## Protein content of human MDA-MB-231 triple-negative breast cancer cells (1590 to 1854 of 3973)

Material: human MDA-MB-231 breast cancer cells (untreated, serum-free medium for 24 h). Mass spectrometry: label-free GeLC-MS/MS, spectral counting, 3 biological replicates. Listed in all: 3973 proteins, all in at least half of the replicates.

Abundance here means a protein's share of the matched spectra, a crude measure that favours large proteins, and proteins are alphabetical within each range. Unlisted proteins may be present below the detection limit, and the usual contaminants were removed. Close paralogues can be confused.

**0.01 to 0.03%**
gene	description
AAK1	AP2-associated protein kinase 1
ABCF3	ATP-binding cassette sub-family F member 3
ABHD14B	Putative protein-lysine deacylase ABHD14B
ACAA1	3-ketoacyl-CoA thiolase, peroxisomal
ACOT9	Acyl-coenzyme A thioesterase 9, mitochondrial
ADAM10	Disintegrin and metalloproteinase domain-containing protein 10
ADAM9	Disintegrin and metalloproteinase domain-containing protein 9
ADD3	Gamma-adducin
ADNP	Activity-dependent neuroprotector homeobox protein
AHR	Aryl hydrocarbon receptor
ANAPC7	Anaphase-promoting complex subunit 7
ANKHD1	Ankyrin repeat and KH domain-containing protein 1
ANP32B	Acidic leucine-rich nuclear phosphoprotein 32 family member B
ANXA8L1	Annexin A8-like protein 1
AP1G2	AP-1 complex subunit gamma-like 2
APLP2	Amyloid beta precursor like protein 2
ARHGAP18	Rho GTPase-activating protein 18
ARL2	ADP-ribosylation factor-like protein 2
ASCC3	Activating signal cointegrator 1 complex subunit 3
ATP5MG	ATP synthase F(0) complex subunit g, mitochondrial
ATP5PB	ATP synthase peripheral stalk subunit b, mitochondrial
ATP6V1C1/ATP6V1C2	V-type proton ATPase subunit C 1
ATXN2	Ataxin-2
AXL	Tyrosine-protein kinase receptor UFO
BAIAP2	BAR/IMD domain-containing adapter protein 2
BANF1	Barrier-to-autointegration factor
BCAR3/SHC4/SHC3	Breast cancer anti-estrogen resistance protein 3
BOD1L1	Biorientation of chromosomes in cell division protein 1-like 1
BOP1	Ribosome biogenesis protein BOP1
BTAF1	TATA-binding protein-associated factor 172
CAB39	Calcium-binding protein 39
CAVIN2	Caveolae-associated protein 2
CBX5	Chromobox protein homolog 5
CCDC22	Coiled-coil domain-containing protein 22
CDC27	Cell division cycle protein 27 homolog
CDC42BPA	Serine/threonine-protein kinase MRCK alpha
CDK11B/CDK11A	Cyclin-dependent kinase 11B
CELF1	CUGBP Elav-like family member 1
CISD2	CDGSH iron-sulfur domain-containing protein 2
CLASP1	CLIP-associating protein 1
CLPX	ATP-dependent clpX-like chaperone, mitochondrial
COASY	Bifunctional coenzyme A synthase
COG4	Conserved oligomeric Golgi complex subunit 4
COPS3	COP9 signalosome complex subunit 3
COPZ1	Coatomer subunit zeta-1
CPT2	Carnitine O-palmitoyltransferase 2, mitochondrial
CSF1	Macrophage colony-stimulating factor 1
CSK/MATK	Tyrosine-protein kinase CSK
CTPS2	CTP synthase 2
CTR9	RNA polymerase-associated protein CTR9 homolog
CTSZ	Cathepsin Z
CUL4A	Cullin-4A
CYB5A	Cytochrome b5
CZIB	CXXC motif containing zinc binding protein
DAG1	Dystroglycan 1
DCAF1	DDB1- and CUL4-associated factor 1
DCTN4	Dynactin subunit 4
DCTPP1	dCTP pyrophosphatase 1
DDX18	ATP-dependent RNA helicase DDX18
DHCR24	Delta(24)-sterol reductase
DNAJB6/DNAJB3/DNAJB8	DnaJ homolog subfamily B member 6
DNMBP	Dynamin-binding protein
DPM1	Dolichol-phosphate mannosyltransferase subunit 1
DRG1	Developmentally-regulated GTP-binding protein 1
DUSP3	Dual specificity protein phosphatase 3
EDF1	Endothelial differentiation-related factor 1
EIF2B2	Translation initiation factor eIF2B subunit beta
EIF3K	Eukaryotic translation initiation factor 3 subunit K
EIF4B	Eukaryotic translation initiation factor 4B
ELAC2	Zinc phosphodiesterase ELAC protein 2
EML2	Echinoderm microtubule-associated protein-like 2
ENOPH1	Enolase-phosphatase E1
EPS15L1	Epidermal growth factor receptor substrate 15-like 1
EXOC3	Exocyst complex component 3
EXOSC1	Exosome complex component CSL4
EXOSC4	Exosome complex component RRP41
EXOSC6	Exosome complex component MTR3
F11R	Junctional adhesion molecule A
F3	Tissue factor
FAH	Fumarylacetoacetase
FHOD1	FH1/FH2 domain-containing protein 1
FKBP8	Peptidyl-prolyl cis-trans isomerase FKBP8
FTH1	Ferritin heavy chain
GCLM	Glutamate--cysteine ligase regulatory subunit
GFPT2	Glutamine--fructose-6-phosphate aminotransferase [isomerizing] 2
GIPC1/GIPC3	PDZ domain-containing protein GIPC1
GMFB	Glia maturation factor beta
GNA13	Guanine nucleotide-binding protein subunit alpha-13
GNAI3	Guanine nucleotide-binding protein G(i) subunit alpha-3
GNL1	Guanine nucleotide-binding protein-like 1
GNS	N-acetylglucosamine-6-sulfatase
GOLM1	Golgi membrane protein 1
GRIPAP1	GRIP1-associated protein 1
GSDME	Gasdermin-E
GTF2F1	General transcription factor IIF subunit 1
H1-4	Histone H1.4
H2AC6/H2AC25/H2AC4	Histone H2A type 1-C
H2AZ2/H2AZ1	Histone H2A.V
HACD3	Very-long-chain (3R)-3-hydroxyacyl-CoA dehydratase 3
HBS1L	HBS1-like protein
HDAC1	Histone deacetylase 1
HEBP2	Heme-binding protein 2
HECTD1	E3 ubiquitin-protein ligase HECTD1
HLA-B	HLA class I histocompatibility antigen, B alpha chain
HMOX2	Heme oxygenase 2
HYI	Putative hydroxypyruvate isomerase
IDH2	Isocitrate dehydrogenase [NADP], mitochondrial
IDH3B	Isocitrate dehydrogenase [NAD] subunit beta, mitochondrial
IGF2BP3	Insulin-like growth factor 2 mRNA-binding protein 3
IKBKB	Inhibitor of nuclear factor kappa-B kinase subunit beta
INPPL1	Phosphatidylinositol 3,4,5-trisphosphate 5-phosphatase 2
ITCH/WWP1/WWP2	E3 ubiquitin-protein ligase Itchy homolog
KIF4A/KIF4B/KIF6	Chromosome-associated kinesin KIF4A
KLC2	Kinesin light chain 2
KRI1	Protein KRI1 homolog
LACTB	Serine beta-lactamase-like protein LACTB, mitochondrial
LAMTOR1	Ragulator complex protein LAMTOR1
LARP4B	La-related protein 4B
LAS1L	Ribosomal biogenesis protein LAS1L
LEMD3	Inner nuclear membrane protein Man1
LPP	Lipoma-preferred partner
LRP10	Low-density lipoprotein receptor-related protein 10
MAD1L1	Mitotic spindle assembly checkpoint protein MAD1
MADD	MAP kinase-activating death domain protein
MAP1S	Microtubule-associated protein 1S
MELTF	Melanotransferrin
MESD	LRP chaperone MESD
MLPH	Melanophilin
MOB1A	MOB kinase activator 1A
MPHOSPH10	U3 small nucleolar ribonucleoprotein protein MPP10
MRPS34	Small ribosomal subunit protein mS34
MRPS7	Small ribosomal subunit protein uS7m
NAGK	N-acetyl-D-glucosamine kinase
NCLN	BOS complex subunit NCLN
NDUFA8	NADH dehydrogenase [ubiquinone] 1 alpha subcomplex subunit 8
NDUFA9	NADH dehydrogenase [ubiquinone] 1 alpha subcomplex subunit 9, mitochondrial
NDUFB10	NADH dehydrogenase [ubiquinone] 1 beta subcomplex subunit 10
NEDD4	E3 ubiquitin-protein ligase NEDD4
NELFE	Negative elongation factor E
NFKB1	Nuclear factor NF-kappa-B p105 subunit
NHERF2	Na(+)/H(+) exchange regulatory cofactor NHE-RF2
NIFK	MKI67 FHA domain-interacting nucleolar phosphoprotein
NMES1	Normal mucosa of esophagus-specific gene 1 protein
NRBP1	Nuclear receptor-binding protein
NTPCR	Cancer-related nucleoside-triphosphatase
NUDCD2	NudC domain-containing protein 2
NUDT4	Diphosphoinositol polyphosphate phosphohydrolase 2
NUFIP2	FMR1-interacting protein NUFIP2
NUP188	Nucleoporin NUP188
OCIAD1	OCIA domain-containing protein 1
OPTN	Optineurin
OSBPL3/OSBPL6	Oxysterol-binding protein-related protein 3
PAF1	RNA polymerase II-associated factor 1 homolog
PAFAH1B2	Platelet-activating factor acetylhydrolase IB subunit alpha2
PANK4	4'-phosphopantetheine phosphatase
PARVA/PARVB	Alpha-parvin
PBXIP1	Pre-B-cell leukemia transcription factor-interacting protein 1
PCNP	PEST proteolytic signal-containing nuclear protein
PCYT1A	Choline-phosphate cytidylyltransferase A
PDCD4	Programmed cell death protein 4
PDHA1/PDHA2	Pyruvate dehydrogenase E1 component subunit alpha, somatic form, mitochondrial
PHF3	PHD finger protein 3
PLD3	5'-3' exonuclease PLD3
PLS1	Plastin-1
PLXNA1/PLXNA4	Plexin-A1
PNN	Pinin
PNPO	Pyridoxine-5'-phosphate oxidase
POGLUT3	Protein O-glucosyltransferase 3
POGZ	Pogo transposable element with ZNF domain
POLDIP3	Polymerase delta-interacting protein 3
PPIH	Peptidyl-prolyl cis-trans isomerase H
PPP1R10	Serine/threonine-protein phosphatase 1 regulatory subunit 10
PPP4R3A/PPP4R3B	Serine/threonine-protein phosphatase 4 regulatory subunit 3A
PRXL2A	Peroxiredoxin-like 2A
PSPH	Phosphoserine phosphatase
PTGR1	Prostaglandin reductase 1
PTPA	Serine/threonine-protein phosphatase 2A activator
PTPN12	Tyrosine-protein phosphatase non-receptor type 12
PUM1	Pumilio homolog 1
PYM1	Partner of Y14 and mago
QDPR	Dihydropteridine reductase
QRICH1	Transcriptional regulator QRICH1
QSOX1	Sulfhydryl oxidase 1
RAB34	Ras-related protein Rab-34
RABGGTA	Geranylgeranyl transferase type-2 subunit alpha
RAD21/RAD21L1	Double-strand-break repair protein rad21 homolog
RAD23B	UV excision repair protein RAD23 homolog B
RANBP3	Ran-binding protein 3
RBM28	RNA-binding protein 28
RBM3	RNA-binding protein 3
REXO2	Oligoribonuclease, mitochondrial
RFC1	Replication factor C subunit 1
RFC5	Replication factor C subunit 5
RPAP3	RNA polymerase II-associated protein 3
RPL7L1	Ribosomal protein uL30-like
RPS26/RPS26P11	Small ribosomal subunit protein eS26
RPS6KA1	Ribosomal protein S6 kinase alpha-1
RRAS	Ras-related protein R-Ras
SACM1L	Phosphatidylinositol-3-phosphatase SAC1
SAE1	SUMO-activating enzyme subunit 1
SAMM50	Sorting and assembly machinery component 50 homolog
SEC63	Translocation protein SEC63 homolog
SERPINB9	Serpin B9
SF3B6	Splicing factor 3B subunit 6
SFXN1	Sideroflexin-1
SFXN3	Sideroflexin-3
SH3GLB1	Endophilin-B1
SH3GLB2	Endophilin-B2
SHTN1	Shootin-1
SKP1	S-phase kinase-associated protein 1
SLC4A1AP	Kanadaptin
SLIRP	SRA stem-loop-interacting RNA-binding protein, mitochondrial
SMG9	Nonsense-mediated mRNA decay factor SMG9
SNRPF	Small nuclear ribonucleoprotein F
SNX6	Sorting nexin-6
SNX9	Sorting nexin-9
SOAT1	Sterol O-acyltransferase 1
SPR	Sepiapterin reductase
SPTLC2	Serine palmitoyltransferase 2
SRRM1	Serine/arginine repetitive matrix protein 1
STAT6	Signal transducer and activator of transcription 6
STIM1	Stromal interaction molecule 1
STK24	Serine/threonine-protein kinase 24
STK38/STK38L	Serine/threonine-protein kinase 38
STXBP3	Syntaxin-binding protein 3
SUMF2	Inactive C-alpha-formylglycine-generating enzyme 2
SYMPK	Symplekin
SYNJ2	Synaptojanin-2
TBC1D2	TBC1 domain family member 2A
TBC1D4	TBC1 domain family member 4
TBK1	Serine/threonine-protein kinase TBK1
TBL1XR1/TBL1X/TBL1Y	F-box-like/WD repeat-containing protein TBL1XR1
TBL2	Transducin beta-like protein 2
TCAF1	TRPM8 channel-associated factor 1
TELO2	Telomere length regulation protein TEL2 homolog
TICAM2/TMED7	TIR domain-containing adapter molecule 2
TIMP3	Metalloproteinase inhibitor 3
TMX3	Protein disulfide-isomerase TMX3
TNPO3	Transportin-3
TP53	Cellular tumor antigen p53
TPX2	Targeting protein for Xklp2
TRIP10	Cdc42-interacting protein 4
TRIP11	Thyroid receptor-interacting protein 11
TRIP6	Thyroid receptor-interacting protein 6
TRMT61A	tRNA (adenine(58)-N(1))-methyltransferase catalytic subunit TRMT61A
TSG101	Tumor susceptibility gene 101 protein
TXNDC17	Thioredoxin domain-containing protein 17
U2AF1/U2AF1L4	Splicing factor U2AF 35 kDa subunit
UAP1	UDP-N-acetylhexosamine pyrophosphorylase
UBASH3B	Ubiquitin-associated and SH3 domain-containing protein B
UBE4B	Ubiquitin conjugation factor E4 B
UBXN1	UBX domain-containing protein 1
UCHL5	Ubiquitin carboxyl-terminal hydrolase isozyme L5
UFC1	Ubiquitin-fold modifier-conjugating enzyme 1
UFD1	Ubiquitin recognition factor in ER-associated degradation protein 1
UHRF1	E3 ubiquitin-protein ligase UHRF1
VPS26A	Vacuolar protein sorting-associated protein 26A
VRK1	Serine/threonine-protein kinase VRK1
VTA1	Vacuolar protein sorting-associated protein VTA1 homolog
WASL	Actin nucleation-promoting factor WASL
WDR77	Methylosome protein WDR77
WFS1	Wolframin
YME1L1	ATP-dependent zinc metalloprotease YME1L1
ZNF326	DBIRD complex subunit ZNF326
ZPR1	Zinc finger protein ZPR1